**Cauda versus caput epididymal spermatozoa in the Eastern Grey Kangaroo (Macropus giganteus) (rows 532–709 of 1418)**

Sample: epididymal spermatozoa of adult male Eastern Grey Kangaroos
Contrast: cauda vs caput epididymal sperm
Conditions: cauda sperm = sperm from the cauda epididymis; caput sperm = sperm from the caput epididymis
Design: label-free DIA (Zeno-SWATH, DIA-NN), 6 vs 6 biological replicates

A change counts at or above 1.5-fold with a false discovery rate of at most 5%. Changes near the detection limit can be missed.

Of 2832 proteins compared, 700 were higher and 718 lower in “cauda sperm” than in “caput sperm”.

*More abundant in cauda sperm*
gene name	accession	description	matched species	fold change	consistent replicates	q
HADHA	A0A6P5K3G2	Trifunctional enzyme subunit alpha, mitochondrial	Phascolarctos cinereus	2.4x	6/6	9e-05
ACSL3	A0A6P5LLN7	long-chain-fatty-acid--CoA ligase	Phascolarctos cinereus	2.4x	6/6	8e-05
TSNAXIP1	A0A6P5KH76	Translin-associated factor X-interacting protein 1 isoform X1	Phascolarctos cinereus	2.3x	3/3	0.003
LOC110208550	A0A6P5K9U2	Sugar phosphate phosphatase	Phascolarctos cinereus	2.3x	2/2	0.01
LRRC18	A0A4X2LJD2	Leucine-rich repeat-containing protein 18	Vombatus ursinus	2.3x	6/6	9e-05
TTC25	A0A6P5J1R1	Outer dynein arm-docking complex subunit 4	Phascolarctos cinereus	2.3x	6/6	0.0001
GMPR2	A0A4X2LW90	GMP reductase	Vombatus ursinus	2.3x	6/6	0.0005
TUBB4B	A0A4X2K8Q7	Tubulin beta chain	Vombatus ursinus	2.3x	6/6	0.0002
ALDH9A1	A0A6P5JK59	4-trimethylaminobutyraldehyde dehydrogenase	Phascolarctos cinereus	2.3x	6/6	7e-05
TAGLN	A0A4X2MC20	Transgelin	Vombatus ursinus	2.3x	5/6	0.04
ATP1B3	A0A4X2KQY9	Sodium/potassium-transporting ATPase subunit beta	Vombatus ursinus	2.3x	6/6	0.0001
CFAP77	A0A4X2KV77	Cilia and flagella associated protein 77	Vombatus ursinus	2.3x	6/6	8e-05
TEKTL1	A0A4X2M8G1	Coiled-coil domain containing 105	Vombatus ursinus	2.3x	5/6	0.001
LRRC23	A0A6P5L363	Leucine-rich repeat-containing protein 23	Phascolarctos cinereus	2.3x	6/6	7e-05
CFAP58	A0A6P5KDN5	Cilia- and flagella-associated protein 58 isoform X1	Phascolarctos cinereus	2.3x	6/6	7e-05
NPEPL1	A0A4X2LSY6	Aminopeptidase like 1	Vombatus ursinus	2.3x	6/6	0.0001
AKR1B1	A0A6P5LK20	aldose reductase	Phascolarctos cinereus	2.3x	6/6	0.0003
COII	Q8W9C1	Cytochrome c oxidase subunit 2	Vombatus ursinus	2.3x	6/6	8e-05
RSPH3	A0A6P5KA92	Radial spoke head protein 3 homolog isoform X1	Phascolarctos cinereus	2.3x	6/6	9e-05
SLC25A37	A0A4X2JSV7	Mitoferrin-1	Vombatus ursinus	2.3x	6/6	0.0002
A0A4X2L448	A0A4X2L448	Uncharacterized protein	Vombatus ursinus	2.3x	5/6	0.002
DNAH7	A0A6P5KVD3	Dynein axonemal heavy chain 7	Phascolarctos cinereus	2.3x	6/6	7e-05
NME8	A0A6P5IMJ5	Thioredoxin domain-containing protein 3 isoform X1	Phascolarctos cinereus	2.3x	6/6	0.0001
ACADSB	A0A4X2LRL5	Short/branched chain specific acyl-CoA dehydrogenase, mitochondrial	Vombatus ursinus	2.3x	6/6	0.0001
LRRC51	A0A4X2M6R1	Leucine-rich repeat-containing protein 51	Vombatus ursinus	2.3x	5/5	0.0006
IDH3A	A0A6P5JKG7	Isocitrate dehydrogenase [NAD] subunit, mitochondrial	Phascolarctos cinereus	2.3x	6/6	0.0001
CTH	A0A6P5KZ40	Cystathionine gamma-lyase	Phascolarctos cinereus	2.3x	6/6	0.002
A0A4X2K447	A0A4X2K447	ATP synthase subunit alpha	Vombatus ursinus	2.3x	6/6	9e-05
IQUB	A0A6P5IU07	IQ and ubiquitin-like domain-containing protein isoform X1	Phascolarctos cinereus	2.3x	4/4	0.001
TCTE3	A0A6P5J2U1	Tctex1 domain-containing protein 3 isoform X1	Phascolarctos cinereus	2.3x	2/2	0.02
SLC26A8	A0A6P5LHY8	LOW QUALITY PROTEIN: testis anion transporter 1	Phascolarctos cinereus	2.3x	4/4	0.002
NAPEPLD	A0A6P5K5D5	N-acyl-phosphatidylethanolamine-hydrolyzing phospholipase D	Phascolarctos cinereus	2.3x	6/6	0.0008
SPACA9	A0A4X2KV11	Sperm acrosome associated 9	Vombatus ursinus	2.3x	6/6	0.0002
CCDC81	A0A4X2KCM8	Coiled-coil domain containing 81	Vombatus ursinus	2.3x	6/6	0.0001
LOC110203115	A0A6P5JVT1	Sodium/potassium-transporting ATPase subunit alpha	Phascolarctos cinereus	2.3x	6/6	9e-05
DNAH2	A0A4X2K5X6	Dynein axonemal heavy chain 2	Vombatus ursinus	2.3x	6/6	8e-05
LRRC74A	A0A6P5KAR7	Leucine-rich repeat-containing protein 74A isoform X1	Phascolarctos cinereus	2.3x	4/4	0.0009
PITPNB	A0A4X2KU35	Phosphatidylinositol transfer protein beta isoform	Vombatus ursinus	2.3x	6/6	0.0002
CNN1	A0A4X2KWJ0	Calponin	Vombatus ursinus	2.3x	3/3	0.04
LAP3	A0A4X2JUL5	Cytosol aminopeptidase	Vombatus ursinus	2.3x	6/6	0.0002
ARMC4	A0A6P5KKJ0	Armadillo repeat-containing protein 4 isoform X1	Phascolarctos cinereus	2.3x	6/6	0.0002
FUNDC2	A0A4X2LV02	FUN14 domain-containing protein 2	Vombatus ursinus	2.3x	6/6	0.0001
TSSK1B	A0A4X2LDX0	non-specific serine/threonine protein kinase	Vombatus ursinus	2.2x	6/6	9e-05
EPHX1	A0A6P5JVW1	Epoxide hydrolase	Phascolarctos cinereus	2.2x	6/6	0.002
LOC114050174	A0A4X2LBB5	Epoxide hydrolase	Vombatus ursinus	2.2x	6/6	0.002
CFAP97D1	A0A4X2M3X9	CFAP97 domain containing 1	Vombatus ursinus	2.2x	4/4	0.001
GAPDHS	A0A6P5JI68	Glyceraldehyde-3-phosphate dehydrogenase	Phascolarctos cinereus	2.2x	6/6	0.001
CSNK2A2	A0A4X2MF35	Casein kinase II subunit alpha	Vombatus ursinus	2.2x	6/6	0.0001
RPIA	A0A4X2KEK2	Ribose-5-phosphate isomerase	Vombatus ursinus	2.2x	6/6	0.002
ACSM3	A0A6P5IG42	medium-chain acyl-CoA ligase	Phascolarctos cinereus	2.2x	6/6	0.0001
SLC25A18	A0A6P5LN04	Mitochondrial glutamate carrier 2	Phascolarctos cinereus	2.2x	6/6	0.0001
CFAP206	A0A6P5JLJ5	Cilia- and flagella-associated protein 206	Phascolarctos cinereus	2.2x	5/5	0.0004
LOC114039109	A0A4X2LEX6	Mitochondrial adenyl nucleotide antiporter SLC25A24	Vombatus ursinus	2.2x	5/5	0.001
DLST	A0A4X2LFL4	Dihydrolipoyllysine-residue succinyltransferase component of 2-oxoglutarate dehydrogenase complex, mitochondrial	Vombatus ursinus	2.2x	6/6	0.0001
HYDIN	A0A6P5IKM7	LOW QUALITY PROTEIN: hydrocephalus-inducing protein homolog	Phascolarctos cinereus	2.2x	4/4	0.003
DNAH10	A0A6P5IUR4	LOW QUALITY PROTEIN: dynein heavy chain 10, axonemal	Phascolarctos cinereus	2.2x	6/6	8e-05
PM20D1	A0A6P5LKD6	N-fatty-acyl-amino acid synthase/hydrolase PM20D1	Phascolarctos cinereus	2.2x	6/6	0.001
CFAP65	A0A6P5LLT4	LOW QUALITY PROTEIN: cilia- and flagella-associated protein 65	Phascolarctos cinereus	2.2x	4/4	0.003
CCDC63	A0A6P5IXJ9	Coiled-coil domain-containing protein 63 isoform X1	Phascolarctos cinereus	2.2x	6/6	0.0001
WDR66	A0A6P5IUX7	Cilia- and flagella-associated protein 251	Phascolarctos cinereus	2.2x	5/5	0.0003
SLC25A51	A0A6P5LVN2	Solute carrier family 25 member 51	Phascolarctos cinereus	2.2x	6/6	0.0002
DLAT	A0A6P5KLU4	Acetyltransferase component of pyruvate dehydrogenase complex	Phascolarctos cinereus	2.2x	6/6	0.0001
PRDX6	A0A6P5J571	Peroxiredoxin-6	Phascolarctos cinereus	2.2x	6/6	0.003
LOC114024242	A0A4X2L027	Acyl-CoA dehydrogenase family member 9	Vombatus ursinus	2.2x	6/6	0.0002
GMPR	A0A4X2K2A1	GMP reductase	Vombatus ursinus	2.2x	2/2	0.02
CAMK4	A0A4X2KGD6	Calcium/calmodulin-dependent protein kinase type IV	Vombatus ursinus	2.2x	6/6	0.0001
ENDOD1	A0A6P5LI86	Endonuclease domain-containing 1 protein	Phascolarctos cinereus	2.2x	6/6	0.001
MORN5	A0A6P5IMI3	MORN repeat-containing protein 5	Phascolarctos cinereus	2.2x	3/3	0.006
SH3GLB2	A0A4X2L019	Endophilin-B2	Vombatus ursinus	2.2x	4/4	0.002
LOC110209363	A0A6P5KD95	Carnitine O-palmitoyltransferase 2, mitochondrial	Phascolarctos cinereus	2.2x	6/6	0.0003
SLC2A3	A0A4X2LG64	Solute carrier family 2, facilitated glucose transporter member 3	Vombatus ursinus	2.2x	3/3	0.004
HADH	A0A6P5LGS9	Hydroxyacyl-coenzyme A dehydrogenase, mitochondrial	Phascolarctos cinereus	2.2x	6/6	0.0002
GPT	A0A6P5L5P7	alanine transaminase	Phascolarctos cinereus	2.2x	6/6	0.0002
DDT	A0A6P5JGJ2	D-dopachrome decarboxylase	Phascolarctos cinereus	2.2x	6/6	0.0003
HYDIN	A0A4X2JPP9	HYDIN axonemal central pair apparatus protein	Vombatus ursinus	2.2x	5/5	0.0003
ACTL7A	A0A6P5L329	Actin-like protein 7A	Phascolarctos cinereus	2.2x	5/5	0.0009
UBA1	A0A4X2L821	Ubiquitin-like modifier-activating enzyme 1	Vombatus ursinus	2.2x	6/6	0.0003
PRDX6	A0A4X2K5M5	Peroxiredoxin 6	Vombatus ursinus	2.2x	6/6	0.002
LOC114031154	A0A4X2LAF4	Sidoreflexin	Vombatus ursinus	2.2x	6/6	0.0005
DLD	A0A6P5K6D9	Dihydrolipoyl dehydrogenase	Phascolarctos cinereus	2.2x	6/6	9e-05
ANK1	A0A4X2KRM1	Ankyrin-1	Vombatus ursinus	2.2x	2/2	0.02
VMP1	A0A4X2L3N6	Vacuole membrane protein 1	Vombatus ursinus	2.2x	6/6	0.0003
CSNK1G2	A0A6P5M431	non-specific serine/threonine protein kinase	Phascolarctos cinereus	2.2x	6/6	0.0002
TUBB6	A0A6P5K7D0	Tubulin beta chain	Phascolarctos cinereus	2.1x	6/6	9e-05
CYC1	A0A4X2MFG1	Cytochrome c1, heme protein, mitochondrial	Vombatus ursinus	2.1x	6/6	0.0003
LOC110216636	A0A6P5L779	Betaine--homocysteine S-methyltransferase 1	Phascolarctos cinereus	2.1x	6/6	0.003
DNAH6	A0A6P5IVW5	Dynein heavy chain 6, axonemal	Phascolarctos cinereus	2.1x	6/6	0.0001
A0A4X2LMT0	A0A4X2LMT0	DPY30 domain containing 1	Vombatus ursinus	2.1x	3/3	0.007
CCDC42	A0A6P5IJA7	Coiled-coil domain-containing protein 42	Phascolarctos cinereus	2.1x	5/5	0.0004

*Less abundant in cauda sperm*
gene name	protein id	name	matched species	fold change	consistent replicates	q
RPLP0	A0A6P5M545	60S acidic ribosomal protein P0	Phascolarctos cinereus	2.2x	6/6	0.0003
OAT	A0A4X2M6P4	Ornithine aminotransferase	Vombatus ursinus	2.2x	6/6	0.0004
GFM2	A0A6P5LEW5	Ribosome-releasing factor 2, mitochondrial	Phascolarctos cinereus	2.2x	3/3	0.03
RBMX	A0A6P5J8J9	RNA-binding motif protein, X chromosome isoform X2	Phascolarctos cinereus	2.2x	6/6	0.005
ANXA6	A0A6P5ICJ3	Annexin	Phascolarctos cinereus	2.2x	6/6	0.0009
RPL18	A0A6P5LRD9	60S ribosomal protein L18	Phascolarctos cinereus	2.2x	5/6	0.007
ITGB1	A0A4X2MA81	Integrin beta	Vombatus ursinus	2.2x	6/6	0.0005
COPG1	A0A4X2LHZ9	Coatomer subunit gamma	Vombatus ursinus	2.2x	6/6	0.0001
RPL12	A0A4X2L8L8	Large ribosomal subunit protein uL11	Vombatus ursinus	2.2x	5/6	0.002
SEC62	A0A4X2L8G6	Translocation protein SEC62	Vombatus ursinus	2.2x	6/6	0.0002
SLC25A20	A0A6P5LGB4	Mitochondrial carnitine/acylcarnitine carrier protein	Phascolarctos cinereus	2.2x	6/6	0.0009
SPTAN1	A0A6P5IGJ9	Spectrin alpha chain, non-erythrocytic 1	Phascolarctos cinereus	2.2x	6/6	0.0008
LOC110201591	A0A6P5JFF8	Rap1 GTPase-GDP dissociation stimulator 1-like isoform X1	Phascolarctos cinereus	2.2x	6/6	0.002
GNAI2	A0A4X2LEB4	Guanine nucleotide-binding protein G(i) subunit alpha-2	Vombatus ursinus	2.2x	6/6	0.0007
RPS29	A0A6P5LWI5	Small ribosomal subunit protein uS14	Phascolarctos cinereus	2.2x	6/6	0.002
BSPRY	A0A4X2L979	B-box and SPRY domain containing	Vombatus ursinus	2.2x	3/3	0.005
PDCD6	A0A4X2M3H0	Programmed cell death protein 6	Vombatus ursinus	2.2x	6/6	0.0001
PSAP	A0A4X2KVW0	Prosaposin	Vombatus ursinus	2.2x	4/4	0.007
DDAH2	A0A4X2JZF8	DDAH family member 2, ADMA-independent	Vombatus ursinus	2.2x	6/6	0.0005
EFTUD2	A0A4X2KMR9	116 kDa U5 small nuclear ribonucleoprotein component	Vombatus ursinus	2.2x	5/5	0.0005
COPE	A0A4X2LG44	Coatomer subunit epsilon	Vombatus ursinus	2.2x	5/5	0.0009
LOC110210450	A0A6P5KHH9	Carboxylic ester hydrolase	Phascolarctos cinereus	2.2x	5/6	0.01
TOR3A	A0A4X2KP78	Torsin-3A	Vombatus ursinus	2.2x	4/4	0.002
RPL13A	A0A6P5LKY8	Large ribosomal subunit protein uL13	Phascolarctos cinereus	2.2x	5/6	0.003
PDK2	A0A6P5L8Y5	Protein-serine/threonine kinase	Phascolarctos cinereus	2.2x	6/6	0.0002
MOV10	A0A4X2KL44	RNA helicase	Vombatus ursinus	2.2x	6/6	0.0002
A0A4X2JMW5	A0A4X2JMW5	E3 ubiquitin-protein ligase RNF170	Vombatus ursinus	2.2x	5/5	0.01
MGAT2	A0A6P5LPZ2	Alpha-1,6-mannosyl-glycoprotein 2-beta-N-acetylglucosaminyltransferase	Phascolarctos cinereus	2.1x	4/4	0.007
ZNRD2	A0A4X2JYS4	Zinc ribbon domain containing 2	Vombatus ursinus	2.1x	5/6	0.03
MUT	A0A6P5KY56	Methylmalonyl-CoA mutase, mitochondrial	Phascolarctos cinereus	2.1x	6/6	0.001
CROT	A0A4X2M198	Peroxisomal carnitine O-octanoyltransferase	Vombatus ursinus	2.1x	4/4	0.006
WDFY1	A0A6P5LPS4	WD repeat and FYVE domain-containing protein 1	Phascolarctos cinereus	2.1x	4/4	0.003
LOC114029996	A0A4X2KS85	peptidylprolyl isomerase	Vombatus ursinus	2.1x	6/6	0.002
DPYSL2	A0A4X2JRP9	Dihydropyrimidinase-related protein 2	Vombatus ursinus	2.1x	6/6	0.0004
CDC37	A0A4X2M8T9	Hsp90 co-chaperone Cdc37	Vombatus ursinus	2.1x	6/6	0.001
SUB1	A0A4X2K8E7	Activated RNA polymerase II transcriptional coactivator p15	Vombatus ursinus	2.1x	6/6	0.001
MYH9	A0A4X2K1D1	Myosin-10	Vombatus ursinus	2.1x	6/6	0.0002
A0A4X2K7Y6	A0A4X2K7Y6	Ig-like domain-containing protein	Vombatus ursinus	2.1x	5/6	0.006
FARSB	A0A6P5LPX8	Phenylalanine--tRNA ligase beta subunit	Phascolarctos cinereus	2.1x	6/6	0.0006
MRPL47	A0A4X2KVM4	Large ribosomal subunit protein uL29m	Vombatus ursinus	2.1x	6/6	0.001
PURA	A0A4X2KQY4	Purine rich element binding protein A	Vombatus ursinus	2.1x	6/6	0.0004
EIF2B2	A0A4X2LIC3	Translation initiation factor eIF2B subunit beta	Vombatus ursinus	2.1x	2/2	0.04
CRAT	A0A6P5IGS2	Carnitine O-acetyltransferase	Phascolarctos cinereus	2.1x	3/3	0.02
MYH10	A0A4X2K094	Myosin-10	Vombatus ursinus	2.1x	6/6	0.0002
COL14A1	A0A4X2LAB9	Collagen alpha-1(XIV) chain	Vombatus ursinus	2.1x	5/5	0.02
SNRPD3	A0A4X2LSD4	Small nuclear ribonucleoprotein Sm D3	Vombatus ursinus	2.1x	6/6	0.004
XDH	A0A4X2LYD6	Xanthine dehydrogenase/oxidase	Vombatus ursinus	2.1x	5/5	0.004
TMEM106B	A0A6P5LGB1	Transmembrane protein 106B	Phascolarctos cinereus	2.1x	2/2	0.03
SCYL1	A0A4X2JZA3	N-terminal kinase-like protein	Vombatus ursinus	2.1x	6/6	0.0006
AGPAT1	A0A4X2KC94	1-acyl-sn-glycerol-3-phosphate acyltransferase	Vombatus ursinus	2.1x	4/4	0.002
CLDN1	A0A4X2MAC2	Claudin	Vombatus ursinus	2.1x	6/6	0.002
ADD3	A0A6P5KGR2	Gamma-adducin isoform X2	Phascolarctos cinereus	2.1x	5/5	0.001
MCFD2	A0A4X2L5K1	Multiple coagulation factor deficiency 2, ER cargo receptor complex subunit	Vombatus ursinus	2.1x	6/6	0.002
LUM	A0A4X2LEE5	Lumican	Vombatus ursinus	2.1x	5/6	0.03
VPS35	A0A4X2KWZ9	Vacuolar protein sorting-associated protein 35	Vombatus ursinus	2.1x	6/6	0.0004
G6PD	A0A6P5JJF0	Glucose-6-phosphate 1-dehydrogenase	Phascolarctos cinereus	2.1x	6/6	0.0005
COG4	A0A6P5IKC8	Conserved oligomeric Golgi complex subunit 4	Phascolarctos cinereus	2.1x	5/5	0.002
WFS1	A0A4X2LU35	Wolframin	Vombatus ursinus	2.1x	6/6	0.0002
TSTA3	A0A6P5KY95	GDP-L-fucose synthase	Phascolarctos cinereus	2.1x	5/5	0.003
RRAGC	A0A4X2K1X0	Ras-related GTP-binding protein	Vombatus ursinus	2.1x	5/5	0.002
LOC114030066	A0A4X2LH25	Acyl-coenzyme A thioesterase 1-like	Vombatus ursinus	2.1x	6/6	0.0002
RPS15A	A0A6P5IFS3	Small ribosomal subunit protein uS8	Phascolarctos cinereus	2.1x	6/6	0.0002
RPS25	A0A4X2K7Y1	40S ribosomal protein S25	Vombatus ursinus	2.1x	6/6	0.002
LOC114049733	A0A4X2KQT3	Poly [ADP-ribose] polymerase	Vombatus ursinus	2.1x	3/3	0.02
DNAJC13	A0A6P5KBP9	DnaJ homolog subfamily C member 13 isoform X2	Phascolarctos cinereus	2.1x	6/6	0.0005
ANP32E	A0A6P5LNM2	Acidic leucine-rich nuclear phosphoprotein 32 family member	Phascolarctos cinereus	2.1x	6/6	0.002
HNRNPD	A0A6P5KET0	Heterogeneous nuclear ribonucleoprotein D0	Phascolarctos cinereus	2.1x	6/6	0.002
LOC110200806	A0A6P5JL07	LOW QUALITY PROTEIN: ATPase family AAA domain-containing protein 3-like	Phascolarctos cinereus	2.1x	6/6	0.0002
LOC114050521	A0A4X2LWU7	Anoctamin	Vombatus ursinus	2.1x	4/4	0.005
RPL35A	A0A6P5KA45	Large ribosomal subunit protein eL33	Phascolarctos cinereus	2.1x	5/6	0.01
RPL7A	A0A6P5JVK7	60S ribosomal protein L7a	Phascolarctos cinereus	2.1x	6/6	0.0002
CDIPT	A0A4X2KR07	CDP-diacylglycerol--inositol 3-phosphatidyltransferase	Vombatus ursinus	2.1x	4/4	0.007
GOLGA2	A0A6P5IJ75	Golgin subfamily A member 2	Phascolarctos cinereus	2.1x	2/2	0.05
LOC110199367	A0A6P5J6K9	General transcription factor IIH subunit 4	Phascolarctos cinereus	2.1x	4/4	0.005
SDCBP	A0A6P5LZF2	Syntenin-1 isoform X1	Phascolarctos cinereus	2.1x	4/4	0.01
LAMTOR1	A0A6P5IX13	Ragulator complex protein LAMTOR1	Phascolarctos cinereus	2.1x	4/4	0.009
SARAF	A0A6P5LZQ2	Store-operated calcium entry-associated regulatory factor	Phascolarctos cinereus	2.1x	5/5	0.002
SPTBN1	A0A4X2L2E9	Spectrin beta chain	Vombatus ursinus	2.1x	5/5	0.005
NUDT16L1	A0A4X2L1M6	Tudor-interacting repair regulator protein	Vombatus ursinus	2.1x	3/3	0.02
LOC110220651	A0A6P5LW57	Uncharacterized protein LOC110220651	Phascolarctos cinereus	2.1x	6/6	0.0005
RPL22	A0A6P5JIB1	Large ribosomal subunit protein eL22	Phascolarctos cinereus	2.1x	6/6	0.0005
ARCN1	A0A6P5K682	Coatomer subunit delta	Phascolarctos cinereus	2x	6/6	0.0003
GMPPB	A0A6P5LDQ7	Mannose-1-phosphate guanylyltransferase catalytic subunit beta	Phascolarctos cinereus	2x	6/6	0.001
NUDT16	A0A6P5JF50	U8 snoRNA-decapping enzyme	Phascolarctos cinereus	2x	5/6	0.003
PREB	A0A4X2LT64	Prolactin regulatory element-binding protein	Vombatus ursinus	2x	5/6	0.003
PRDX4	A0A6P5KLQ3	thioredoxin-dependent peroxiredoxin	Phascolarctos cinereus	2x	6/6	0.002
EMC2	A0A4X2KN23	ER membrane protein complex subunit 2	Vombatus ursinus	2x	6/6	0.001
MYOF	A0A4X2LVY5	Myoferlin	Vombatus ursinus	2x	5/5	0.004
RPL18A	A0A6P5M8I6	60S ribosomal protein L18a	Phascolarctos cinereus	2x	6/6	0.002